**Folate species in mouse MEL cells after one day of lowered medium folic acid**

Mouse erythroleukemia (MEL) cells are an erythroid progenitor line. Here they were grown for one day in RPMI with 100 nM folic acid and compared with cells kept at 2,000 nM. Folic acid is taken up and reduced to tetrahydrofolate, the carrier of one-carbon units used to build purines and thymidylate and to remethylate homocysteine. Polyglutamate tails were stripped before measurement, so values reflect total cellular pools of each folate form.

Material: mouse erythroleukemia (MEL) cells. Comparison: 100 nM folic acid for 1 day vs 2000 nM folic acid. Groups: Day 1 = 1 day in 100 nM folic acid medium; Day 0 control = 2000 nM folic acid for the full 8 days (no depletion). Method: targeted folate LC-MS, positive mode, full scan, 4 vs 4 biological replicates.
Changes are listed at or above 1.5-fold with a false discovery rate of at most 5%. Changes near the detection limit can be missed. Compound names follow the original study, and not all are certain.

Of 6 compounds tested, none was higher and 6 lower in “Day 1” than in “Day 0 control”.

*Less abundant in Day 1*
* Folic acid: 5.4x, 4/4 agree
* 5,10-Methylenetetrahydrofolic acid: 5.3x, 4/4 agree
* 5-Formyltetrahydrofolic acid: 4.6x, 4/4 agree
* 10-Formyltetrahydrofolic acid: 4.6x, 4/4 agree
* 5-Methyltetrahydrofolate: 4.5x, 4/4 agree
* Tetrahydrofolic acid: 3.6x, 4/4 agree

One day of restriction already lowers every measured folate, by roughly 3.6- to 5.4-fold. The loss is broad, with folic acid itself and 5,10-methylene-THF falling most and tetrahydrofolate least.